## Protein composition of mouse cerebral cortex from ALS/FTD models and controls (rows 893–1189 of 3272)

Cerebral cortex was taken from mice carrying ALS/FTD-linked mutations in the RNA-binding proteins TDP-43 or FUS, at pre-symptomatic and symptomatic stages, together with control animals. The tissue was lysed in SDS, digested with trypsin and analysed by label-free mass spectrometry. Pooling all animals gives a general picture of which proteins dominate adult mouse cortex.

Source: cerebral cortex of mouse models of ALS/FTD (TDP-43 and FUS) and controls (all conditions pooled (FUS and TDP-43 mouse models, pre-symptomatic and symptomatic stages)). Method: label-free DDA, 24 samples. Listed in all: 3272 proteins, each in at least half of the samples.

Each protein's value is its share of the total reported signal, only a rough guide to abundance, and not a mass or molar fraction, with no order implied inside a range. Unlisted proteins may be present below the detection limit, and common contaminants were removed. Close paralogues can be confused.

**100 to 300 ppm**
Gene,Description
Acadvl,"Very long-chain specific acyl-CoA dehydrogenase, mitochondrial"
Aco1,Cytoplasmic aconitate hydratase
Acp1,Low molecular weight phosphotyrosine protein phosphatase
Adss2,Adenylosuccinate synthetase isozyme 2
Agk,"Acylglycerol kinase, mitochondrial"
Aldh9a1,4-trimethylaminobutyraldehyde dehydrogenase
Ank1,Ankyrin-1
Ap1g1,AP-1 complex subunit gamma-1
Aqp4,Aquaporin-4
Blvra,Biliverdin reductase A
Bphl,Serine hydrolase BPHL
Cab39,Calcium-binding protein 39
Cacybp,Calcyclin-binding protein
Cadm1,Cell adhesion molecule 1
Cask,Peripheral plasma membrane protein CASK
Cat,Catalase
Cd47,Leukocyte surface antigen CD47
Chchd6,MICOS complex subunit Mic25
Ckm,Creatine kinase M-type
Clic4,Chloride intracellular channel protein 4
Cops2,COP9 signalosome complex subunit 2
Cops3,COP9 signalosome complex subunit 3
Cops6,COP9 signalosome complex subunit 6
Csnk2b,Casein kinase II subunit beta
Dbnl,Drebrin-like protein
Dnaja1,DnaJ homolog subfamily A member 1
Dync1li2,Cytoplasmic dynein 1 light intermediate chain 2
Eci1,"Enoyl-CoA delta isomerase 1, mitochondrial"
Elavl4,ELAV-like protein 4
Eloc,Elongin-C
Eps15l1,Epidermal growth factor receptor substrate 15-like 1
Fkbp2,Peptidyl-prolyl cis-trans isomerase FKBP2
Fkbp4,Peptidyl-prolyl cis-trans isomerase FKBP4
Gad1,Glutamate decarboxylase 1
Ganab,Neutral alpha-glucosidase AB
Gdap1l1,Ganglioside-induced differentiation-associated protein 1-like 1
Gna13,Guanine nucleotide-binding protein subunit alpha-13
Gng4,Guanine nucleotide-binding protein G(I)/G(S)/G(O) subunit gamma-4
Gpr158,Metabotropic glycine receptor
Grb2,Growth factor receptor-bound protein 2
Grhpr,Glyoxylate reductase/hydroxypyruvate reductase
Hars1,"Histidine--tRNA ligase, cytoplasmic"
Hepacam,Hepatic and glial cell adhesion molecule
Hibadh,"3-hydroxyisobutyrate dehydrogenase, mitochondrial"
Hibch,"3-hydroxyisobutyryl-CoA hydrolase, mitochondrial"
Hmgcs1,"Hydroxymethylglutaryl-CoA synthase, cytoplasmic"
Hpcal1,Hippocalcin-like protein 1
Iars2,"Isoleucine--tRNA ligase, mitochondrial"
Ilf2,Interleukin enhancer-binding factor 2
Ipo5,Importin-5
Kcna1,Potassium voltage-gated channel subfamily A member 1
Kcnj10,ATP-sensitive inward rectifier potassium channel 10
Maob,Amine oxidase [flavin-containing] B
Map2k4,Dual specificity mitogen-activated protein kinase kinase 4
Me1,NADP-dependent malic enzyme
Mpi,Mannose-6-phosphate isomerase
Mtnd5,NADH-ubiquinone oxidoreductase chain 5
Nap1l1,Nucleosome assembly protein 1-like 1
Naxd,ATP-dependent (S)-NAD(P)H-hydrate dehydratase
Nbea,Neurobeachin
Ndrg4,Protein NDRG4
Ndufa11,NADH dehydrogenase [ubiquinone] 1 alpha subcomplex subunit 11
Nebl,LIM zinc-binding domain-containing Nebulette
Nherf1,Na(+)/H(+) exchange regulatory cofactor NHE-RF1
Nnt,"NAD(P) transhydrogenase, mitochondrial"
Nudc,Nuclear migration protein nudC
Nutf2,Nuclear transport factor 2
Pa2g4,Proliferation-associated protein 2G4
Pacs1,Phosphofurin acidic cluster sorting protein 1
Padi2,Protein-arginine deiminase type-2
Pcca,"Propionyl-CoA carboxylase alpha chain, mitochondrial"
Pccb,"Propionyl-CoA carboxylase beta chain, mitochondrial"
Pdia6,Protein disulfide-isomerase A6
Pllp,Plasmolipin
Ppfia3,Liprin-alpha-3
Ppid,Peptidyl-prolyl cis-trans isomerase D
Ppp2r2a,Serine/threonine-protein phosphatase 2A 55 kDa regulatory subunit B alpha isoform
Prep,Prolyl endopeptidase
Prepl,Prolyl endopeptidase-like
Prkar1a,cAMP-dependent protein kinase type I-alpha regulatory subunit
Prrt2,Proline-rich transmembrane protein 2
Prxl2a,Peroxiredoxin-like 2A
Psma4,Proteasome subunit alpha type-4
Psmb3,Proteasome subunit beta type-3
Psmb6,Proteasome subunit beta type-6
Ptms,Parathymosin
Ptprd,Receptor-type tyrosine-protein phosphatase delta
Rab1b,Ras-related protein Rab-1B
Rock2,Rho-associated protein kinase 2
Rpl10/Rpl10l,Large ribosomal subunit protein uL16
Rpl18a,Large ribosomal subunit protein eL20
Rpl23,Large ribosomal subunit protein uL14
Rpl30,Large ribosomal subunit protein eL30
Rpl8,Large ribosomal subunit protein uL2
Rps13,Small ribosomal subunit protein uS15
Scamp5,Secretory carrier-associated membrane protein 5
Sepsecs,O-phosphoseryl-tRNA(Sec) selenium transferase
Septin9,Septin-9
Set,Protein SET
Sgip1,SH3-containing GRB2-like protein 3-interacting protein 1
Sh3bgrl3,SH3 domain-binding glutamic acid-rich-like protein 3
Slc4a10,Sodium-driven chloride bicarbonate exchanger
Snx1,Sorting nexin-1
Srsf1,Serine/arginine-rich splicing factor 1
Srsf2,Serine/arginine-rich splicing factor 2
Sugt1,Protein SGT1 homolog
Tceal5,Transcription elongation factor A protein-like 5
Tecr,Very-long-chain enoyl-CoA reductase
Tmx2,Thioredoxin-related transmembrane protein 2
Trim2,Tripartite motif-containing protein 2
Tspan2,Tetraspanin-2
Ube2o,(E3-independent) E2 ubiquitin-conjugating enzyme UBE2O
Vps29,Vacuolar protein sorting-associated protein 29
Vwa5a,von Willebrand factor A domain-containing protein 5A
Xpo1,Exportin-1
Yars1,"Tyrosine--tRNA ligase, cytoplasmic"

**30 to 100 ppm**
Gene,Protein
Ablim2,Actin-binding LIM protein 2
Abr,Active breakpoint cluster region-related protein
Acot13,Acyl-coenzyme A thioesterase 13
Acot9/Acot10,"Acyl-coenzyme A thioesterase 9, mitochondrial"
Acyp1,Acylphosphatase-1
Adap1,ArfGAP with dual PH domains 1
Akap12,A-kinase anchor protein 12
Alg2,"Alpha-1,3/1,6-mannosyltransferase ALG2"
Anxa11,Annexin A11
Ap1m1,AP-1 complex subunit mu-1
App,Amyloid-beta precursor protein
Appl1,DCC-interacting protein 13-alpha
Arf5,ADP-ribosylation factor 5
Arfgap1,ADP-ribosylation factor GTPase-activating protein 1
Arhgap1,Rho GTPase-activating protein 1
Arhgef2,Rho guanine nucleotide exchange factor 2
Arl3,ADP-ribosylation factor-like protein 3
Arl6ip5,PRA1 family protein 3
Arpc5,Actin-related protein 2/3 complex subunit 5
Aspa,Aspartoacylase
Atad3a,ATPase family AAA domain-containing protein 3A
Atcay,Caytaxin
Atox1,Copper transport protein ATOX1
Atp6v1g1,V-type proton ATPase subunit G 1
Brk1,Protein BRICK1
Camk1d,Calcium/calmodulin-dependent protein kinase type 1D
Capns1,Calpain small subunit 1
Cd200,OX-2 membrane glycoprotein
Cdc37,Hsp90 co-chaperone Cdc37
Cds2,Phosphatidate cytidylyltransferase 2
Chmp4b,Charged multivesicular body protein 4b
Chordc1,Cysteine and histidine-rich domain-containing protein 1
Ckap5,Cytoskeleton-associated protein 5
Cntnap2,Contactin-associated protein-like 2
Cops5,COP9 signalosome complex subunit 5
Cops8,COP9 signalosome complex subunit 8
Coro1b,Coronin-1B
Cpe,Carboxypeptidase E
Cspg5,Chondroitin sulfate proteoglycan 5
Cst3,Cystatin-C
Ctnnd2,Catenin delta-2
Cul3,Cullin-3
Cyb5a,Cytochrome b5
Cyria,CYFIP-related Rac1 interactor A
Ddx3x/D1Pas1,ATP-dependent RNA helicase DDX3X
Decr1,"2,4-dienoyl-CoA reductase [(3E)-enoyl-CoA-producing], mitochondrial"
Dlg3,Disks large homolog 3
Dnpep,Aspartyl aminopeptidase
Eif2s1,Eukaryotic translation initiation factor 2 subunit 1
Eif2s3x/Eif2s3y,"Eukaryotic translation initiation factor 2 subunit 3, X-linked"
Eif4g1,Eukaryotic translation initiation factor 4 gamma 1
Elavl1,ELAV-like protein 1
Eml1,Echinoderm microtubule-associated protein-like 1
Ensa,Alpha-endosulfine
Epdr1,Mammalian ependymin-related protein 1
Erc2,ERC protein 2
Erlin2,Erlin-2
Erp44,Endoplasmic reticulum resident protein 44
Fahd2a,"Oxaloacetate tautomerase Fahd2a, mitochondrial"
Fbxl16,F-box/LRR-repeat protein 16
Fdps,Farnesyl pyrophosphate synthase
Fhl1,Four and a half LIM domains protein 1
Fxyd6,FXYD domain-containing ion transport regulator 6
G6pdx,Glucose-6-phosphate 1-dehydrogenase X
Gars1,Glycine--tRNA ligase
Get3,ATPase GET3
Glrx3,Glutaredoxin-3
Gmps,GMP synthase [glutamine-hydrolyzing]
Gna11,Guanine nucleotide-binding protein subunit alpha-11
Gpr37l1,G-protein coupled receptor 37-like 1
Gps1,COP9 signalosome complex subunit 1
Grin1,"Glutamate receptor ionotropic, NMDA 1"
Grin2b,"Glutamate receptor ionotropic, NMDA 2B"
Grm3,Metabotropic glutamate receptor 3
Hadh,"Hydroxyacyl-coenzyme A dehydrogenase, mitochondrial"
Hgs,Hepatocyte growth factor-regulated tyrosine kinase substrate
Hip1,Huntingtin-interacting protein 1
Hmox2,Heme oxygenase 2
Hnrnpab,Heterogeneous nuclear ribonucleoprotein A/B
Hspa2,Heat shock-related 70 kDa protein 2
Hyou1,Hypoxia up-regulated protein 1
Ildr2,Immunoglobulin-like domain-containing receptor 2
Itpa,Inosine triphosphate pyrophosphatase
Khsrp,Far upstream element-binding protein 2
Kif1a,Kinesin-like protein KIF1A
Lrrc57,Leucine-rich repeat-containing protein 57
Lrrc59,Leucine-rich repeat-containing protein 59
Lypla2,Acyl-protein thioesterase 2
Mapk10,Mitogen-activated protein kinase 10
Mat2a,S-adenosylmethionine synthase isoform type-2
Mgll,Monoglyceride lipase
Mpc1,Mitochondrial pyruvate carrier 1
Mtch1,Mitochondrial carrier homolog 1
Mtnd4,NADH-ubiquinone oxidoreductase chain 4
Myef2,Myelin expression factor 2
Naca,Nascent polypeptide-associated complex subunit alpha
Ncs1,Neuronal calcium sensor 1
Ndufa3,NADH dehydrogenase [ubiquinone] 1 alpha subcomplex subunit 3
Ndufb1,NADH dehydrogenase [ubiquinone] 1 beta subcomplex subunit 1
Nme1,Nucleoside diphosphate kinase A
Nrxn1,Neurexin-1
Nrxn3,Neurexin-3
Nt5c,"5'(3')-deoxyribonucleotidase, cytosolic type"
Ntrk2,BDNF/NT-3 growth factors receptor
Paics,Bifunctional phosphoribosylaminoimidazole carboxylase/phosphoribosylaminoimidazole succinocarboxamide synthetase
Pdcd6,Programmed cell death protein 6
Pde1b,"Dual specificity calcium/calmodulin-dependent 3',5'-cyclic nucleotide phosphodiesterase 1B"
Pdia4,Protein disulfide-isomerase A4
Pip4k2a,Phosphatidylinositol 5-phosphate 4-kinase type-2 alpha
Plpp3,Phospholipid phosphatase 3
Pnp,Purine nucleoside phosphorylase
Ppa2,"Inorganic pyrophosphatase 2, mitochondrial"
Ppm1a,Protein phosphatase 1A
Ppm1e,Protein phosphatase 1E
Ppp1ca,Serine/threonine-protein phosphatase PP1-alpha catalytic subunit
Ppp1r1b,Protein phosphatase 1 regulatory subunit 1B
Ppp2ca,Serine/threonine-protein phosphatase 2A catalytic subunit alpha isoform
Ppp2r5d,Serine/threonine-protein phosphatase 2A 56 kDa regulatory subunit
Prpf19,Pre-mRNA-processing factor 19
Psmb2,Proteasome subunit beta type-2
Psmc1,26S proteasome regulatory subunit 4
Psmc3,26S proteasome regulatory subunit 6A
Psmc4,26S proteasome regulatory subunit 6B
Psmc5,26S proteasome regulatory subunit 8
Psmc6,26S proteasome regulatory subunit 10B
Psmd12,26S proteasome non-ATPase regulatory subunit 12
Psmd3,26S proteasome non-ATPase regulatory subunit 3
Psmd5,26S proteasome non-ATPase regulatory subunit 5
Pspc1,Paraspeckle component 1
Ptk2b,Protein-tyrosine kinase 2-beta
Rab35,Ras-related protein Rab-35
Rap1gap,Rap1 GTPase-activating protein 1
Rdx,Radixin
Rpl11,Large ribosomal subunit protein uL5
Rpl14,Large ribosomal subunit protein eL14
Rpl17,Large ribosomal subunit protein uL22
Rpl19,Large ribosomal subunit protein eL19
Rpl22,Large ribosomal subunit protein eL22
Rpl36,Large ribosomal subunit protein eL36
Rps17,Small ribosomal subunit protein eS17
Rps21,Small ribosomal subunit protein eS21
Rps26,Small ribosomal subunit protein eS26
Rps27,Small ribosomal subunit protein eS27
Rps28,Small ribosomal subunit protein eS28
Sccpdh,Saccharopine dehydrogenase-like oxidoreductase
Scp2,Sterol carrier protein 2
Sec22b,Vesicle-trafficking protein SEC22b
Sec31a,Protein transport protein Sec31A
Septin4,Septin-4
Serpinb1b,Leukocyte elastase inhibitor B
Sgta,Small glutamine-rich tetratricopeptide repeat-containing protein alpha
Slc1a4,Neutral amino acid transporter A
Slc30a3,Probable proton-coupled zinc antiporter SLC30A3
Slc44a1,Choline transporter-like protein 1
Slc6a17,Sodium-dependent neutral amino acid transporter SLC6A17
Smap1,Stromal membrane-associated protein 1
Snap47,Synaptosomal-associated protein 47
Snx3,Sorting nexin-3
Sptb,"Spectrin beta chain, erythrocytic"
Srr,Serine racemase
Srsf7,Serine/arginine-rich splicing factor 7
Stam,Signal transducing adapter molecule 1
Stk39,STE20/SPS1-related proline-alanine-rich protein kinase
Stmn2,Stathmin-2
Sult4a1,Sulfotransferase 4A1
Synpr,Synaptoporin
Tfg,TFG protein
Timm8a1,Mitochondrial import inner membrane translocase subunit Tim8 A
Tmem65,Transmembrane protein 65
Tmsb10,Thymosin beta-10
Tmsb4x,Thymosin beta-4
Tollip,Toll-interacting protein
Tomm40,Mitochondrial import receptor subunit TOM40 homolog
Tspan7,Tetraspanin-7
Ttyh1,Protein tweety homolog 1
Ubqln1,Ubiquilin-1
Uso1,General vesicular transport factor p115
Vars1,Valine--tRNA ligase
Vps26b,Vacuolar protein sorting-associated protein 26B
Wdr37,WD repeat-containing protein 37
Ykt6,Synaptobrevin homolog YKT6